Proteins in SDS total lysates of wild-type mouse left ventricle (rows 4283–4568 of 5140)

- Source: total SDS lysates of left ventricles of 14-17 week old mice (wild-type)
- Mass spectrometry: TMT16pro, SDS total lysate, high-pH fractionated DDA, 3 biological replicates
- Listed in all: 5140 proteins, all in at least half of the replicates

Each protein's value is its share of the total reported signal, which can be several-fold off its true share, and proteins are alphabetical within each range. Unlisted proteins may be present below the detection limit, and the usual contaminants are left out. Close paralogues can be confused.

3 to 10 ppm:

| symbol | accession | name |
| --- | --- | --- |
| Aacs | Q9D2R0 | Acetoacetyl-CoA synthetase |
| Aamdc | Q8R0P4 | Mth938 domain-containing protein |
| Abca9 | Q8K449 | ATP-binding cassette sub-family A member 9 |
| Abhd4 | Q8VD66 | (Lyso)-N-acylphosphatidylethanolamine lipase |
| Acbd5 | Q5XG73 | Acyl-CoA-binding domain-containing protein 5 |
| Accs | A2AIG8 | 1-aminocyclopropane-1-carboxylate synthase-like protein 1 |
| Acsm5 | Q8BGA8 | Acyl-coenzyme A synthetase ACSM5, mitochondrial |
| Agpat5 | Q9D1E8 | 1-acyl-sn-glycerol-3-phosphate acyltransferase epsilon |
| Agtpbp1 | Q641K1 | Cytosolic carboxypeptidase 1 |
| Aida | Q8C4Q6 | Axin interactor, dorsalization-associated protein |
| Akap10 | O88845 | A-kinase anchor protein 10, mitochondrial |
| Akr1c13 | Q8VC28 | Aldo-keto reductase family 1 member C13 |
| Alg2 | Q9DBE8 | Alpha-1,3/1,6-mannosyltransferase ALG2 |
| Amy1 | P00687 | Alpha-amylase 1 |
| Ankhd1 | E9PUR0 | Ankyrin repeat and KH domain-containing 1 |
| Ap4e1 | Q80V94 | AP-4 complex subunit epsilon-1 |
| Apbb1ip | Q8R5A3 | Amyloid beta A4 precursor protein-binding family B member 1-interacting protein |
| Apcs | P12246 | Serum amyloid P-component |
| Appbp2 | Q9DAX9 | Amyloid protein-binding protein 2 |
| Arhgap42 | B2RQE8 | Rho GTPase-activating protein 42 |
| Arhgef15 | Q5FWH6 | Rho guanine nucleotide exchange factor 15 |
| Arid1b | E9Q4N7 | AT-rich interactive domain-containing protein 1B |
| Ascc3 | E9PZJ8 | Activating signal cointegrator 1 complex subunit 3 |
| Atg5 | Q99J83 | Autophagy protein 5 |
| Atg9a | Q68FE2 | Autophagy-related protein 9A |
| Atp23 | Q9CWQ3 | Mitochondrial inner membrane protease ATP23 homolog |
| AW551984 | Q8BGF0 | Expressed sequence AW551984 |
| Bax | Q07813 | Apoptosis regulator BAX |
| Becn1 | O88597 | Beclin-1 |
| Bod1l | E9Q6J5 | Biorientation of chromosomes in cell division protein 1-like 1 |
| Brap | Q99MP8 | BRCA1-associated protein |
| Bysl | O54825 | Bystin |
| C1qc | Q02105 | Complement C1q subcomponent subunit C |
| Ca8 | P28651 | Carbonic anhydrase-related protein |
| Camsap1 | A2AHC3 | Calmodulin-regulated spectrin-associated protein 1 |
| Carns1 | Q6ZPS2 | Carnosine synthase 1 |
| Ccdc43 | Q9CR29 | Coiled-coil domain-containing protein 43 |
| Ccn1 | P18406 | CCN family member 1 |
| Ces1f | Q91WU0 | Carboxylesterase 1F |
| Cfp | P11680 | Properdin |
| Chchd10 | Q7TNL9 | Coiled-coil-helix-coiled-coil-helix domain-containing 10 |
| Chp1 | P61022 | Calcineurin B homologous protein 1 |
| Ckmt1 | P30275 | Creatine kinase U-type, mitochondrial |
| Cnot7 | Q60809 | CCR4-NOT transcription complex subunit 7 |
| Cnot9 | Q9JKY0 | CCR4-NOT transcription complex subunit 9 |
| Cnrip1 | Q5M8N0 | CB1 cannabinoid receptor-interacting protein 1 |
| Cobl | Q5NBX1 | Protein cordon-bleu |
| Cpne5 | Q8JZW4 | Copine-5 |
| Crkl | P47941 | Crk-like protein |
| Cryzl1 | Q921W4 | Quinone oxidoreductase-like protein 1 |
| Csf1r | P09581 | Macrophage colony-stimulating factor 1 receptor |
| Ctbs | Q8R242 | Di-N-acetylchitobiase |
| Ctc1 | Q5SUQ9 | CST complex subunit CTC1 |
| Cyb5b | Q9CQX2 | Cytochrome b5 type B |
| Cyp51a1 | Q8K0C4 | Lanosterol 14-alpha demethylase |
| Daam2 | Q80U19 | Disheveled-associated activator of morphogenesis 2 |
| Dapk2 | Q8VDF3 | Death-associated protein kinase 2 |
| Dapk3 | O54784 | Death-associated protein kinase 3 |
| Ddah2 | Q99LD8 | Putative hydrolase DDAH2 |
| Ddt | O35215 | D-dopachrome decarboxylase |
| Ddx41 | Q91VN6 | Probable ATP-dependent RNA helicase DDX41 |
| Dennd4b | Q3U1Y4 | DENN domain-containing protein 4B |
| Dgkh | D3YXJ0 | Diacylglycerol kinase eta |
| Dhfr | P00375 | Dihydrofolate reductase |
| Dido1 | Q8C9B9 | Death-inducer obliterator 1 |
| Dipk2a | Q3USZ8 | Divergent protein kinase domain 2A |
| Dkk3 | Q9QUN9 | Dickkopf-related protein 3 |
| Dnajc16 | Q80TN4 | DnaJ homolog subfamily C member 16 |
| Dnajc19 | Q9CQV7 | Mitochondrial import inner membrane translocase subunit TIM14 |
| Dnajc2 | P54103 | DnaJ homolog subfamily C member 2 |
| Dok7 | Q18PE0 | Protein Dok-7 |
| Dtd2 | Q8BHA3 | D-aminoacyl-tRNA deacylase 2 |
| Eif4h | Q9WUK2 | Eukaryotic translation initiation factor 4H |
| Epn2 | Q8CHU3 | Epsin-2 |
| Ermp1 | Q3UVK0 | Endoplasmic reticulum metallopeptidase 1 |
| Evl | P70429 | Ena/VASP-like protein |
| Exoc3l4 | Q6DIA2 | Exocyst complex component 3-like protein 4 |
| Fam91a1 | Q3UVG3 | Protein FAM91A1 |
| Fhip2b | Q80YR2 | FHF complex subunit HOOK-interacting protein 2B |
| Fkbp1a | P26883 | Peptidyl-prolyl cis-trans isomerase FKBP1A |
| Fuca2 | Q99KR8 | Plasma alpha-L-fucosidase |
| Gab1 | Q9QYY0 | GRB2-associated-binding protein 1 |
| Galnt1 | O08912 | Polypeptide N-acetylgalactosaminyltransferase 1 |
| Gapdhs | Q64467 | Glyceraldehyde-3-phosphate dehydrogenase, testis-specific |
| Gbp5 | Q8CFB4 | Guanylate-binding protein 5 |
| Gcc1 | Q9D4H2 | GRIP and coiled-coil domain-containing protein 1 |
| Gga2 | Q6P5E6 | ADP-ribosylation factor-binding protein GGA2 |
| Gigyf1 | Q99MR1 | GRB10-interacting GYF protein 1 |
| Gpc6 | Q9R087 | Glypican-6 |
| Gsdmd | Q9D8T2 | Gasdermin-D |
| Gstm4 | Q8R5I6 | Glutathione S-transferase Mu 4 |
| Gstt2 | Q61133 | Glutathione S-transferase theta-2 |
| Gtf2b | P62915 | Transcription initiation factor IIB |
| Gtf2f2 | Q8R0A0 | General transcription factor IIF subunit 2 |
| Gulp1 | Q8K2A1 | PTB domain-containing engulfment adapter protein 1 |
| Hdac6 | Q9Z2V5 | Protein deacetylase HDAC6 |
| Hif1an | Q8BLR9 | Hypoxia-inducible factor 1-alpha inhibitor |
| Hm13 | Q9D8V0 | Signal peptide peptidase |
| Homer3 | Q99JP6 | Homer protein homolog 3 |
| Icmt | Q9EQK7 | Protein-S-isoprenylcysteine O-methyltransferase |
| Ifit3 | Q64345 | Interferon-induced protein with tetratricopeptide repeats 3 |
| Igf2bp2 | Q5SF07 | Insulin-like growth factor 2 mRNA-binding protein 2 |
| Ighg | P01863 | Ig gamma-2A chain C region, A allele |
| Ighv1-61 | P01749 | Ig heavy chain V region 3 |
| Ighv5-15 | A0A075B5Q9 | Immunoglobulin heavy variable 5-15 |
| Ighv5-16 | A0A075B5R0 | Immunoglobulin heavy variable 5-16 |
| Ighv5-9-1 | A0A075B5Q6 | Immunoglobulin heavy variable 5-9-1 |
| Ighv7-1 | A0A075B5S2 | Immunoglobulin heavy variable 7-1 |
| Igkv12-46 | A0A140T8P6 | Immunoglobulin kappa variable 12-46 |
| Igkv8-30 | A0A140T8M3 | Immunoglobulin kappa chain variable 8-30 |
| Impdh1 | P50096 | Inosine-5'-monophosphate dehydrogenase 1 |
| Ints11 | Q9CWS4 | Integrator complex subunit 11 |
| Ints12 | Q9D168 | Integrator complex subunit 12 |
| Ints4 | Q8CIM8 | Integrator complex subunit 4 |
| Ipp | P28575 | Actin-binding protein IPP |
| Isg15 | Q64339 | Ubiquitin-like protein ISG15 |
| Itga3 | Q62470 | Integrin alpha-3 |
| Jcad | Q5DTX6 | Junctional cadherin 5-associated protein |
| Kalrn | A2CG49 | Kalirin |
| Kctd10 | Q922M3 | BTB/POZ domain-containing adapter for CUL3-mediated RhoA degradation protein 3 |
| Kdm2a | P59997 | Lysine-specific demethylase 2A |
| Kifap3 | P70188 | Kinesin-associated protein 3 |
| Kptn | Q8VCX6 | KICSTOR complex protein kaptin |
| Larp1b | F6U5V1 | La ribonucleoprotein 1B |
| Lbp | Q61805 | Lipopolysaccharide-binding protein |
| Lig3 | P97386 | DNA ligase 3 |
| Lrch1 | P62046 | Leucine-rich repeat and calponin homology domain-containing protein 1 |
| Lrrc1 | Q80VQ1 | Leucine-rich repeat-containing protein 1 |
| Lrrc8a | Q80WG5 | Volume-regulated anion channel subunit LRRC8A |
| Lsm2 | O35900 | U6 snRNA-associated Sm-like protein LSm2 |
| Lsm8 | Q6ZWM4 | U6 snRNA-associated Sm-like protein LSm8 |
| Lsp1 | P19973 | Lymphocyte-specific protein 1 |
| Lyrm7 | Q9DA03 | Complex III assembly factor LYRM7 |
| Lyve1 | Q8BHC0 | Lymphatic vessel endothelial hyaluronic acid receptor 1 |
| Man1a1 | P45700 | Mannosyl-oligosaccharide 1,2-alpha-mannosidase IA |
| Man2a1 | P27046 | Alpha-mannosidase 2 |
| Mast4 | Q811L6 | Microtubule-associated serine/threonine-protein kinase 4 |
| Mat2b | Q99LB6 | Methionine adenosyltransferase 2 subunit beta |
| Mbd1 | Q9Z2E2 | Methyl-CpG-binding domain protein 1 |
| Mbl1 | P39039 | Mannose-binding protein A |
| Mcee | Q9D1I5 | Methylmalonyl-CoA epimerase, mitochondrial |
| Mcts1 | Q9DB27 | Malignant T-cell-amplified sequence 1 |
| Me2 | Q99KE1 | NAD-dependent malic enzyme, mitochondrial |
| Micu2 | Q8CD10 | Calcium uptake protein 2, mitochondrial |
| Mier1 | Q5UAK0 | Mesoderm induction early response protein 1 |
| Mink1 | Q9JM52 | Misshapen-like kinase 1 |
| Minpp1 | Q9Z2L6 | Multiple inositol polyphosphate phosphatase 1 |
| Mknk1 | O08605 | MAP kinase-interacting serine/threonine-protein kinase 1 |
| Mlkl | Q9D2Y4 | Mixed lineage kinase domain-like protein |
| Mocs1 | Q5RKZ7 | Molybdenum cofactor biosynthesis protein 1 |
| Mrpl16 | Q99N93 | Large ribosomal subunit protein uL16m |
| Mrpl17 | Q9D8P4 | Large ribosomal subunit protein bL17m |
| Mrtfb | P59759 | Myocardin-related transcription factor B |
| Mtfr1l | Q9CWE0 | Mitochondrial fission regulator 1-like |
| Mtmr2 | Q9Z2D1 | Phosphatidylinositol-3,5-bisphosphate 3-phosphatase MTMR2 |
| Mttp | O08601 | Microsomal triglyceride transfer protein large subunit |
| Myo10 | F8VQB6 | Unconventional myosin-X |
| Myo5a | Q99104 | Unconventional myosin-Va |
| Naaa | Q9D7V9 | N-acylethanolamine-hydrolyzing acid amidase |
| Naglu | O88325 | Alpha-N-acetylglucosaminidase |
| Nelfcd | Q922L6 | Negative elongation factor D |
| Neurl2 | Q9D0S4 | Neuralized-like protein 2 |
| Nmd3 | Q99L48 | 60S ribosomal export protein NMD3 |
| Nr2f6 | P43136 | Nuclear receptor subfamily 2 group F member 6 |
| Nt5m | Q8VCE6 | 5'(3')-deoxyribonucleotidase, mitochondrial |
| Ntmt1 | Q8R2U4 | N-terminal Xaa-Pro-Lys N-methyltransferase 1 |
| Nubp2 | Q9R061 | Cytosolic Fe-S cluster assembly factor NUBP2 |
| Nudt16 | Q6P3D0 | U8 snoRNA-decapping enzyme |
| Nudt4 | Q8R2U6 | Diphosphoinositol polyphosphate phosphohydrolase 2 |
| Osbp2 | Q5QNQ6 | Oxysterol-binding protein 2 |
| Pard3b | Q9CSB4 | Partitioning defective 3 homolog B |
| Parp10 | Q8CIE4 | Protein mono-ADP-ribosyltransferase PARP10 |
| Pbdc1 | Q9D0B6 | Protein PBDC1 |
| Pcmtd2 | Q8BHD8 | Protein-L-isoaspartate O-methyltransferase domain-containing protein 2 |
| Pcsk6 | F6XJP7 | Proprotein convertase subtilisin/kexin type 6 |
| Pdcd5 | P56812 | Programmed cell death protein 5 |
| Pdlim4 | P70271 | PDZ and LIM domain protein 4 |
| Pex13 | Q9D0K1 | Peroxisomal membrane protein PEX13 |
| Pgls | Q9CQ60 | 6-phosphogluconolactonase |
| Pgs1 | Q8BHF7 | CDP-diacylglycerol--glycerol-3-phosphate 3-phosphatidyltransferase, mitochondrial |
| Phka2 | Q8BWJ3 | Phosphorylase b kinase regulatory subunit alpha, liver isoform |
| Phospho2 | Q9D9M5 | Pyridoxal phosphate phosphatase PHOSPHO2 |
| Pikfyve | Q9Z1T6 | 1-phosphatidylinositol 3-phosphate 5-kinase |
| Pla2g15 | Q8VEB4 | Lysosomal phospholipase A and acyltransferase |
| Pld3 | O35405 | 5'-3' exonuclease PLD3 |
| Pls1 | Q3V0K9 | Plastin-1 |
| Pm20d1 | Q8C165 | N-fatty-acyl-amino acid synthase/hydrolase PM20D1 |
| Pofut1 | Q91ZW2 | GDP-fucose protein O-fucosyltransferase 1 |
| Pogz | Q8BZH4 | Pogo transposable element with ZNF domain |
| Ppfibp2 | O35711 | Liprin-beta-2 |
| Ppil4 | Q9CXG3 | Peptidyl-prolyl cis-trans isomerase-like 4 |
| Ppp1r13b | Q62415 | Apoptosis-stimulating of p53 protein 1 |
| Ppp1r9a | H3BJD6 | Protein phosphatase 1, regulatory subunit 9A |
| Ppp2r1b | Q7TNP2 | Serine/threonine-protein phosphatase 2A 65 kDa regulatory subunit A beta isoform |
| Ppp3cb | P48453 | Serine/threonine-protein phosphatase 2B catalytic subunit beta isoform |
| Ppp4r1 | Q8K2V1 | Serine/threonine-protein phosphatase 4 regulatory subunit 1 |
| Prmt7 | Q922X9 | Protein arginine N-methyltransferase 7 |
| Prps2 | Q9CS42 | Ribose-phosphate pyrophosphokinase 2 |
| Psmb10 | O35955 | Proteasome subunit beta type-10 |
| Pter | Q60866 | N-acetyltaurine hydrolase |
| Ptpn4 | Q9WU22 | Tyrosine-protein phosphatase non-receptor type 4 |
| Ptpn7 | Q8BUM3 | Tyrosine-protein phosphatase non-receptor type 7 |
| Ptprc | P06800 | Receptor-type tyrosine-protein phosphatase C |
| Pwp2 | Q8BU03 | Periodic tryptophan protein 2 homolog |
| Pycr2 | Q922Q4 | Pyrroline-5-carboxylate reductase 2 |
| Rab4a | P56371 | Ras-related protein Rab-4A |
| Rab4b | Q91ZR1 | Ras-related protein Rab-4B |
| Rab9a | Q9R0M6 | Ras-related protein Rab-9A |
| Ranbp9 | P69566 | Ran-binding protein 9 |
| Rbfa | Q6P3B9 | Putative ribosome-binding factor A, mitochondrial |
| Rbm12 | Q8R4X3 | RNA-binding protein 12 |
| Rbm12b2 | Q66JV4 | RNA-binding protein 12B-B |
| Rbm28 | Q8CGC6 | RNA-binding protein 28 |
| Rbm5 | Q91YE7 | RNA-binding protein 5 |
| Rbsn | Q80Y56 | Rabenosyn-5 |
| Reep3 | Q99KK1 | Receptor expression-enhancing protein 3 |
| Retreg3 | Q9CQV4 | Reticulophagy regulator 3 |
| Rhoc | Q62159 | Rho-related GTP-binding protein RhoC |
| Rin3 | P59729 | Ras and Rab interactor 3 |
| Rnase4 | Q9JJH1 | Ribonuclease 4 |
| Rnf40 | Q3U319 | E3 ubiquitin-protein ligase BRE1B |
| Rps6kb2 | Q9Z1M4 | Ribosomal protein S6 kinase beta-2 |
| Rrp1 | P56183 | Ribosomal RNA processing protein 1 homolog A |
| Rrp9 | Q91WM3 | U3 small nucleolar RNA-interacting protein 2 |
| Selenoi | Q80TA1 | Ethanolaminephosphotransferase 1 |
| Serac1 | Q3U213 | Protein SERAC1 |
| Sh3bp5 | Q9Z131 | SH3 domain-binding protein 5 |
| Sirpa | P97797 | Tyrosine-protein phosphatase non-receptor type substrate 1 |
| Sirt4 | Q8R216 | NAD-dependent protein lipoamidase sirtuin-4, mitochondrial |
| Slc2a3 | P32037 | Solute carrier family 2, facilitated glucose transporter member 3 |
| Slc41a3 | Q921R8 | Solute carrier family 41 member 3 |
| Slc9a1 | Q61165 | Sodium/hydrogen exchanger 1 |
| Smg8 | Q8VE18 | Nonsense-mediated mRNA decay factor SMG8 |
| Smoc2 | Q8CD91 | SPARC-related modular calcium-binding protein 2 |
| Smtnl2 | Q8CI12 | Smoothelin-like protein 2 |
| Snrpb | P27048 | Small nuclear ribonucleoprotein-associated protein B |
| Snx8 | Q8CFD4 | Sorting nexin-8 |
| Sort1 | Q6PHU5 | Sortilin |
| Sp100 | O35892 | Nuclear autoantigen Sp-100 |
| Spg11 | Q3UHA3 | Spatacsin |
| Srm | Q64674 | Spermidine synthase |
| Stam | P70297 | Signal transducing adapter molecule 1 |
| Stradb | Q8K4T3 | STE20-related kinase adapter protein beta |
| Susd2 | Q9DBX3 | Sushi domain-containing protein 2 |
| Syf2 | Q9D198 | Pre-mRNA-splicing factor SYF2 |
| Tab1 | Q8CF89 | TGF-beta-activated kinase 1 and MAP3K7-binding protein 1 |
| Tango6 | Q8C3S2 | Transport and Golgi organization protein 6 homolog |
| Taok2 | Q6ZQ29 | Serine/threonine-protein kinase TAO2 |
| Tbc1d10a | P58802 | TBC1 domain family member 10A |
| Tbc1d20 | Q9D9I4 | TBC1 domain family member 20 |
| Tbce | Q8CIV8 | Tubulin-specific chaperone E |
| Tbl2 | Q9R099 | Transducin beta-like protein 2 |
| Tek | Q02858 | Angiopoietin-1 receptor |
| Tes | P47226 | Testin |
| Tex2 | Q6ZPJ0 | Testis-expressed protein 2 |
| Thbs3 | Q05895 | Thrombospondin-3 |
| Thbs4 | Q9Z1T2 | Thrombospondin-4 |
| Tia1 | P52912 | Cytotoxic granule associated RNA binding protein TIA1 |
| Tmbim6 | Q9D2C7 | Bax inhibitor 1 |
| Tmem129 | Q8K304 | E3 ubiquitin-protein ligase TM129 |
| Tmem223 | Q9CQE2 | Transmembrane protein 223 |
| Tmod2 | Q9JKK7 | Tropomodulin-2 |
| Tnrc6b | Q8BKI2 | Trinucleotide repeat-containing gene 6B protein |
| Trim16 | Q99PP9 | Tripartite motif-containing protein 16 |
| Trim26 | Q99PN3 | Tripartite motif-containing protein 26 |
| Ttc5 | Q99LG4 | Tetratricopeptide repeat protein 5 |
| Tti2 | Q8BGV4 | TELO2-interacting protein 2 |
| Tubgcp3 | P58854 | Gamma-tubulin complex component 3 |
| Txndc9 | Q9CQ79 | Thioredoxin domain-containing protein 9 |
| Ube2j1 | Q9JJZ4 | Ubiquitin-conjugating enzyme E2 J1 |
| Ubp1 | Q811S7 | Upstream-binding protein 1 |
| Ubr5 | Q80TP3 | E3 ubiquitin-protein ligase UBR5 |
| Ugt1a2 | P70691 | UDP-glucuronosyltransferase 1-2 |
| Unc119b | Q8C4B4 | Protein unc-119 homolog B |
| Unc13d | B2RUP2 | Protein unc-13 homolog D |
| Upf3b | Q3ULL6 | UPF3 regulator of nonsense transcripts homolog B (yeast) |
| Usp46 | P62069 | Ubiquitin carboxyl-terminal hydrolase 46 |
| Wdtc1 | Q80ZK9 | WD and tetratricopeptide repeats protein 1 |
| Wwp2 | Q9DBH0 | NEDD4-like E3 ubiquitin-protein ligase WWP2 |
| Xab2 | Q9DCD2 | Pre-mRNA-splicing factor SYF1 |
| Yipf3 | Q3UDR8 | Protein YIPF3 |
| Zer1 | Q80ZJ6 | Protein zer-1 homolog |
| Zfand1 | Q8BFR6 | AN1-type zinc finger protein 1 |
| Zfyve16 | Q80U44 | Zinc finger FYVE domain-containing protein 16 |
| Zmynd8 | A2A484 | Zinc finger, MYND-type-containing 8 |
| Zpr1 | Q62384 | Zinc finger protein ZPR1 |